Title: Gng13, G protein subunit gamma 13, Rattus norvegicus

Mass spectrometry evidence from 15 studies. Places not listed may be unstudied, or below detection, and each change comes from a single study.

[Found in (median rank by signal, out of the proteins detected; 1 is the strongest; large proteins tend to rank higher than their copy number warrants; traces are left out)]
• medial prefrontal cortex; #440 of 4500 (1 study)
• frontal cortex; #870 of 4800 (1 study)
• nucleus accumbens; #1200 of 4600 (1 study)
• cerebellum molecular layer; #1300 of 5100 (1 study)
• neocortex; #1100 of 3300 (1 study)
• cerebellar white matter; #1500 of 4900 (1 study)
• hippocampus; #1600 of 4800 (7 studies, 720 to 2800)
• cerebral cortex; #1600 of 3900 (1 study)
• brain; #1600 of 3900 (3 studies, 910 to 2000)
• urine; #1300 of 1900 (1 study)
• spinal cord; #2900 of 6900 (2 studies, 2100 to 3700)

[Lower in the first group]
• MCAO with 14 days reperfusion vs sham [right cerebral cortex of adult rats]: 1.7× (n=4)